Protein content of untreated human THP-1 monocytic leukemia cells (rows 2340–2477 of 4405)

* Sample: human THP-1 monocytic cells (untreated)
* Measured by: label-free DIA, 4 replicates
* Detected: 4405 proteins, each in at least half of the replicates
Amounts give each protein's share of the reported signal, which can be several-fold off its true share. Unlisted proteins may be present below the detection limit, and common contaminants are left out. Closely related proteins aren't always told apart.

{"symbol": "ZNRF2", "name": "E3 ubiquitin-protein ligase ZNRF2", "share (ppm)": 64, "detected in": "4/4"}
{"symbol": "DNAJC17", "name": "DnaJ homolog subfamily C member 17", "share (ppm)": 64, "detected in": "4/4"}
{"symbol": "ANPEP", "name": "Aminopeptidase N", "share (ppm)": 64, "detected in": "4/4"}
{"symbol": "PIK3AP1", "name": "Phosphoinositide 3-kinase adapter protein 1", "share (ppm)": 64, "detected in": "4/4"}
{"symbol": "SEH1L", "name": "Nucleoporin SEH1", "share (ppm)": 64, "detected in": "4/4"}
{"symbol": "AHSA1", "name": "Activator of 90 kDa heat shock protein ATPase homolog 1", "share (ppm)": 64, "detected in": "4/4"}
{"symbol": "SKIC3", "name": "Superkiller complex protein 3", "share (ppm)": 64, "detected in": "4/4"}
{"symbol": "LGALS8", "name": "Galectin-8", "share (ppm)": 64, "detected in": "4/4"}
{"symbol": "LAS1L", "name": "Ribosomal biogenesis protein LAS1L", "share (ppm)": 64, "detected in": "4/4"}
{"symbol": "ZSCAN29", "name": "Zinc finger and SCAN domain-containing protein 29", "share (ppm)": 64, "detected in": "4/4"}
{"symbol": "PALD1", "name": "Paladin", "share (ppm)": 64, "detected in": "4/4"}
{"symbol": "FIZ1", "name": "Flt3-interacting zinc finger protein 1", "share (ppm)": 64, "detected in": "4/4"}
{"symbol": "CCDC18", "name": "Coiled-coil domain-containing protein 18", "share (ppm)": 64, "detected in": "4/4"}
{"symbol": "RRM1", "name": "Ribonucleoside-diphosphate reductase large subunit", "share (ppm)": 64, "detected in": "4/4"}
{"symbol": "ASCC3", "name": "Activating signal cointegrator 1 complex subunit 3", "share (ppm)": 64, "detected in": "4/4"}
{"symbol": "LPCAT2", "name": "Lysophosphatidylcholine acyltransferase 2", "share (ppm)": 64, "detected in": "4/4"}
{"symbol": "DDX52", "name": "Probable ATP-dependent RNA helicase DDX52", "share (ppm)": 63, "detected in": "4/4"}
{"symbol": "RABGEF1", "name": "Rab5 GDP/GTP exchange factor", "share (ppm)": 63, "detected in": "4/4"}
{"symbol": "PDK3", "name": "[Pyruvate dehydrogenase (acetyl-transferring)] kinase isozyme 3, mitochondrial", "share (ppm)": 63, "detected in": "4/4"}
{"symbol": "BAZ1A", "name": "Bromodomain adjacent to zinc finger domain protein 1A", "share (ppm)": 63, "detected in": "4/4"}
{"symbol": "CMPK2", "name": "UMP-CMP kinase 2, mitochondrial", "share (ppm)": 63, "detected in": "4/4"}
{"symbol": "FYCO1", "name": "FYVE and coiled-coil domain-containing protein 1", "share (ppm)": 63, "detected in": "4/4"}
{"symbol": "PCNA", "name": "Proliferating cell nuclear antigen", "share (ppm)": 63, "detected in": "4/4"}
{"symbol": "AGAP2", "name": "Arf-GAP with GTPase, ANK repeat and PH domain-containing protein 2", "share (ppm)": 63, "detected in": "4/4"}
{"symbol": "RAB8A", "name": "Ras-related protein Rab-8A", "share (ppm)": 63, "detected in": "4/4"}
{"symbol": "MDC1", "name": "Mediator of DNA damage checkpoint protein 1", "share (ppm)": 63, "detected in": "4/4"}
{"symbol": "NSDHL", "name": "Sterol-4-alpha-carboxylate 3-dehydrogenase, decarboxylating", "share (ppm)": 63, "detected in": "4/4"}
{"symbol": "URB2", "name": "Unhealthy ribosome biogenesis protein 2 homolog", "share (ppm)": 63, "detected in": "4/4"}
{"symbol": "SERINC1", "name": "Serine incorporator 1", "share (ppm)": 63, "detected in": "4/4"}
{"symbol": "NDC1", "name": "Nucleoporin NDC1", "share (ppm)": 63, "detected in": "4/4"}
{"symbol": "ATP1B3", "name": "Sodium/potassium-transporting ATPase subunit beta-3", "share (ppm)": 63, "detected in": "4/4"}
{"symbol": "TOR1AIP1", "name": "Torsin-1A-interacting protein 1", "share (ppm)": 63, "detected in": "4/4"}
{"symbol": "TNKS1BP1", "name": "182 kDa tankyrase-1-binding protein", "share (ppm)": 63, "detected in": "4/4"}
{"symbol": "RPRD2", "name": "Regulation of nuclear pre-mRNA domain-containing protein 2", "share (ppm)": 63, "detected in": "4/4"}
{"symbol": "FBXO22", "name": "F-box only protein 22", "share (ppm)": 63, "detected in": "4/4"}
{"symbol": "SUGP2", "name": "SURP and G-patch domain-containing protein 2", "share (ppm)": 63, "detected in": "4/4"}
{"symbol": "ZFR", "name": "Zinc finger RNA-binding protein", "share (ppm)": 63, "detected in": "4/4"}
{"symbol": "CPOX", "name": "Oxygen-dependent coproporphyrinogen-III oxidase, mitochondrial", "share (ppm)": 63, "detected in": "4/4"}
{"symbol": "GAK", "name": "Cyclin-G-associated kinase", "share (ppm)": 63, "detected in": "4/4"}
{"symbol": "CUTC", "name": "Copper homeostasis protein cutC homolog", "share (ppm)": 63, "detected in": "4/4"}
{"symbol": "PARD3", "name": "Partitioning defective 3 homolog", "share (ppm)": 63, "detected in": "4/4"}
{"symbol": "BTK", "name": "Tyrosine-protein kinase BTK", "share (ppm)": 63, "detected in": "4/4"}
{"symbol": "RBM26", "name": "RNA-binding protein 26", "share (ppm)": 63, "detected in": "4/4"}
{"symbol": "MACROH2A1", "name": "Core histone macro-H2A.1", "share (ppm)": 63, "detected in": "4/4"}
{"symbol": "NAA20", "name": "N-alpha-acetyltransferase 20", "share (ppm)": 63, "detected in": "4/4"}
{"symbol": "RHOT2", "name": "Mitochondrial Rho GTPase 2", "share (ppm)": 63, "detected in": "4/4"}
{"symbol": "MGAT1", "name": "Alpha-1,3-mannosyl-glycoprotein 2-beta-N-acetylglucosaminyltransferase", "share (ppm)": 63, "detected in": "4/4"}
{"symbol": "SCAF1", "name": "Splicing factor, arginine/serine-rich 19", "share (ppm)": 63, "detected in": "4/4"}
{"symbol": "ALDH1L2", "name": "Mitochondrial 10-formyltetrahydrofolate dehydrogenase", "share (ppm)": 63, "detected in": "4/4"}
{"symbol": "CPNE2", "name": "Copine-2", "share (ppm)": 63, "detected in": "4/4"}
{"symbol": "THOC2", "name": "THO complex subunit 2", "share (ppm)": 63, "detected in": "4/4"}
{"symbol": "DMXL1", "name": "DmX-like protein 1", "share (ppm)": 63, "detected in": "4/4"}
{"symbol": "AP1G1", "name": "AP-1 complex subunit gamma-1", "share (ppm)": 63, "detected in": "4/4"}
{"symbol": "RSBN1", "name": "Lysine-specific demethylase 9", "share (ppm)": 63, "detected in": "4/4"}
{"symbol": "NEXN", "name": "Nexilin", "share (ppm)": 62, "detected in": "3/4"}
{"symbol": "ARID3A", "name": "AT-rich interactive domain-containing protein 3A", "share (ppm)": 62, "detected in": "4/4"}
{"symbol": "MLH1", "name": "DNA mismatch repair protein Mlh1", "share (ppm)": 62, "detected in": "4/4"}
{"symbol": "TRIM41", "name": "E3 ubiquitin-protein ligase TRIM41", "share (ppm)": 62, "detected in": "4/4"}
{"symbol": "TRIM36", "name": "E3 ubiquitin-protein ligase TRIM36", "share (ppm)": 62, "detected in": "4/4"}
{"symbol": "TRA2A", "name": "Transformer-2 protein homolog alpha", "share (ppm)": 62, "detected in": "4/4"}
{"symbol": "EXOC3", "name": "Exocyst complex component 3", "share (ppm)": 62, "detected in": "4/4"}
{"symbol": "STOML2", "name": "Stomatin-like protein 2, mitochondrial", "share (ppm)": 62, "detected in": "4/4"}
{"symbol": "LAMP1", "name": "Lysosome-associated membrane glycoprotein 1", "share (ppm)": 62, "detected in": "4/4"}
{"symbol": "PIGT", "name": "GPI-anchor transamidase component PIGT", "share (ppm)": 62, "detected in": "4/4"}
{"symbol": "CDC23", "name": "Cell division cycle protein 23 homolog", "share (ppm)": 62, "detected in": "4/4"}
{"symbol": "TCIRG1", "name": "V-type proton ATPase 116 kDa subunit a 3", "share (ppm)": 62, "detected in": "4/4"}
{"symbol": "DOK3", "name": "Docking protein 3", "share (ppm)": 62, "detected in": "4/4"}
{"symbol": "HYI", "name": "Putative hydroxypyruvate isomerase", "share (ppm)": 62, "detected in": "4/4"}
{"symbol": "HLA-C", "name": "HLA class I histocompatibility antigen, C alpha chain", "share (ppm)": 62, "detected in": "4/4"}
{"symbol": "EFHD2", "name": "EF-hand domain-containing protein D2", "share (ppm)": 62, "detected in": "4/4"}
{"symbol": "EIF2B2", "name": "Translation initiation factor eIF2B subunit beta", "share (ppm)": 62, "detected in": "4/4"}
{"symbol": "DOCK11", "name": "Dedicator of cytokinesis protein 11", "share (ppm)": 62, "detected in": "4/4"}
{"symbol": "BRD3", "name": "Bromodomain-containing protein 3", "share (ppm)": 62, "detected in": "4/4"}
{"symbol": "ADGRL2", "name": "Adhesion G protein-coupled receptor L2", "share (ppm)": 62, "detected in": "4/4"}
{"symbol": "QTRT1", "name": "Queuine tRNA-ribosyltransferase catalytic subunit 1", "share (ppm)": 61, "detected in": "4/4"}
{"symbol": "PWP1", "name": "Periodic tryptophan protein 1 homolog", "share (ppm)": 61, "detected in": "4/4"}
{"symbol": "ADD1", "name": "Alpha-adducin", "share (ppm)": 61, "detected in": "4/4"}
{"symbol": "TRIM11", "name": "E3 ubiquitin-protein ligase TRIM11", "share (ppm)": 61, "detected in": "4/4"}
{"symbol": "SRPK1", "name": "SRSF protein kinase 1", "share (ppm)": 61, "detected in": "4/4"}
{"symbol": "TRAF3IP3", "name": "TRAF3-interacting JNK-activating modulator", "share (ppm)": 61, "detected in": "4/4"}
{"symbol": "STRBP", "name": "Spermatid perinuclear RNA-binding protein", "share (ppm)": 61, "detected in": "4/4"}
{"symbol": "PGM1", "name": "Phosphoglucomutase-1", "share (ppm)": 61, "detected in": "4/4"}
{"symbol": "PDSS2", "name": "All trans-polyprenyl-diphosphate synthase PDSS2", "share (ppm)": 61, "detected in": "4/4"}
{"symbol": "HPF1", "name": "Histone PARylation factor 1", "share (ppm)": 61, "detected in": "4/4"}
{"symbol": "MAP4K1", "name": "Mitogen-activated protein kinase kinase kinase kinase 1", "share (ppm)": 61, "detected in": "4/4"}
{"symbol": "IREB2", "name": "Iron-responsive element-binding protein 2", "share (ppm)": 61, "detected in": "4/4"}
{"symbol": "GOLPH3L", "name": "Golgi phosphoprotein 3-like", "share (ppm)": 61, "detected in": "4/4"}
{"symbol": "AGL", "name": "Glycogen debranching enzyme", "share (ppm)": 61, "detected in": "4/4"}
{"symbol": "ATAD5", "name": "ATPase family AAA domain-containing protein 5", "share (ppm)": 61, "detected in": "4/4"}
{"symbol": "MED20", "name": "Mediator of RNA polymerase II transcription subunit 20", "share (ppm)": 61, "detected in": "4/4"}
{"symbol": "DUS3L", "name": "tRNA-dihydrouridine(47) synthase [NAD(P)(+)]-like", "share (ppm)": 61, "detected in": "4/4"}
{"symbol": "TFB1M", "name": "Dimethyladenosine transferase 1, mitochondrial", "share (ppm)": 61, "detected in": "4/4"}
{"symbol": "STRN", "name": "Striatin", "share (ppm)": 61, "detected in": "4/4"}
{"symbol": "SCYL1", "name": "N-terminal kinase-like protein", "share (ppm)": 61, "detected in": "4/4"}
{"symbol": "WDR7", "name": "WD repeat-containing protein 7", "share (ppm)": 61, "detected in": "4/4"}
{"symbol": "AVL9", "name": "Late secretory pathway protein AVL9 homolog", "share (ppm)": 61, "detected in": "4/4"}
{"symbol": "ELP3", "name": "Elongator complex protein 3", "share (ppm)": 61, "detected in": "4/4"}
{"symbol": "MRPS26", "name": "Small ribosomal subunit protein mS26", "share (ppm)": 60, "detected in": "4/4"}
{"symbol": "CSPP1", "name": "Centrosome and spindle pole-associated protein 1", "share (ppm)": 60, "detected in": "4/4"}
{"symbol": "LBR", "name": "Delta(14)-sterol reductase LBR", "share (ppm)": 60, "detected in": "4/4"}
{"symbol": "MAP7D3", "name": "MAP7 domain-containing protein 3", "share (ppm)": 60, "detected in": "4/4"}
{"symbol": "DEGS1", "name": "Sphingolipid delta(4)-desaturase DES1", "share (ppm)": 60, "detected in": "4/4"}
{"symbol": "ZBTB44", "name": "Zinc finger and BTB domain-containing protein 44", "share (ppm)": 60, "detected in": "4/4"}
{"symbol": "PPM1F", "name": "Protein phosphatase 1F", "share (ppm)": 60, "detected in": "4/4"}
{"symbol": "TACC3", "name": "Transforming acidic coiled-coil-containing protein 3", "share (ppm)": 60, "detected in": "4/4"}
{"symbol": "CIAO3", "name": "Cytosolic iron-sulfur assembly component 3", "share (ppm)": 60, "detected in": "4/4"}
{"symbol": "RNF213", "name": "E3 ubiquitin-protein ligase RNF213", "share (ppm)": 60, "detected in": "4/4"}
{"symbol": "ARHGAP11A", "name": "Rho GTPase-activating protein 11A", "share (ppm)": 60, "detected in": "4/4"}
{"symbol": "PES1", "name": "Pescadillo homolog", "share (ppm)": 60, "detected in": "4/4"}
{"symbol": "METTL14", "name": "N(6)-adenosine-methyltransferase non-catalytic subunit METTL14", "share (ppm)": 60, "detected in": "3/4"}
{"symbol": "YTHDC2", "name": "3'-5' RNA helicase YTHDC2", "share (ppm)": 60, "detected in": "4/4"}
{"symbol": "IWS1", "name": "Protein IWS1 homolog", "share (ppm)": 60, "detected in": "4/4"}
{"symbol": "CDAN1", "name": "Codanin-1", "share (ppm)": 60, "detected in": "4/4"}
{"symbol": "ARMC8", "name": "Armadillo repeat-containing protein 8", "share (ppm)": 60, "detected in": "4/4"}
{"symbol": "NUMB", "name": "Protein numb homolog", "share (ppm)": 60, "detected in": "4/4"}
{"symbol": "INTS7", "name": "Integrator complex subunit 7", "share (ppm)": 60, "detected in": "4/4"}
{"symbol": "ATF6", "name": "Cyclic AMP-dependent transcription factor ATF-6 alpha", "share (ppm)": 60, "detected in": "4/4"}
{"symbol": "CXXC1", "name": "CXXC-type zinc finger protein 1", "share (ppm)": 59, "detected in": "4/4"}
{"symbol": "ARHGAP4", "name": "Rho GTPase-activating protein 4", "share (ppm)": 59, "detected in": "4/4"}
{"symbol": "MBLAC2", "name": "Acyl-coenzyme A thioesterase MBLAC2", "share (ppm)": 59, "detected in": "4/4"}
{"symbol": "PPP2R5C", "name": "Serine/threonine-protein phosphatase 2A 56 kDa regulatory subunit gamma isoform", "share (ppm)": 59, "detected in": "4/4"}
{"symbol": "HEBP2", "name": "Heme-binding protein 2", "share (ppm)": 59, "detected in": "4/4"}
{"symbol": "IPO13", "name": "Importin-13", "share (ppm)": 59, "detected in": "4/4"}
{"symbol": "TBL3", "name": "Transducin beta-like protein 3", "share (ppm)": 59, "detected in": "4/4"}
{"symbol": "LARP4B", "name": "La-related protein 4B", "share (ppm)": 59, "detected in": "4/4"}
{"symbol": "PPP1R21", "name": "Protein phosphatase 1 regulatory subunit 21", "share (ppm)": 59, "detected in": "4/4"}
{"symbol": "SIN3A", "name": "Paired amphipathic helix protein Sin3a", "share (ppm)": 59, "detected in": "4/4"}
{"symbol": "MED30", "name": "Mediator of RNA polymerase II transcription subunit 30", "share (ppm)": 59, "detected in": "4/4"}
{"symbol": "DAD1", "name": "Dolichyl-diphosphooligosaccharide--protein glycosyltransferase subunit DAD1", "share (ppm)": 59, "detected in": "4/4"}
{"symbol": "MED4", "name": "Mediator of RNA polymerase II transcription subunit 4", "share (ppm)": 59, "detected in": "4/4"}
{"symbol": "NLRX1", "name": "NLR family member X1", "share (ppm)": 59, "detected in": "4/4"}
{"symbol": "ALDH1B1", "name": "Aldehyde dehydrogenase X, mitochondrial", "share (ppm)": 59, "detected in": "4/4"}
{"symbol": "CDIPT", "name": "CDP-diacylglycerol--inositol 3-phosphatidyltransferase", "share (ppm)": 59, "detected in": "4/4"}
{"symbol": "TASOR2", "name": "Protein TASOR 2", "share (ppm)": 59, "detected in": "4/4"}
{"symbol": "TPM1", "name": "Tropomyosin alpha-1 chain", "share (ppm)": 59, "detected in": "4/4"}
{"symbol": "RECQL4", "name": "ATP-dependent DNA helicase Q4", "share (ppm)": 58, "detected in": "4/4"}
{"symbol": "ARID1B", "name": "AT-rich interactive domain-containing protein 1B", "share (ppm)": 58, "detected in": "4/4"}
{"symbol": "LMO7", "name": "LIM domain only protein 7", "share (ppm)": 58, "detected in": "4/4"}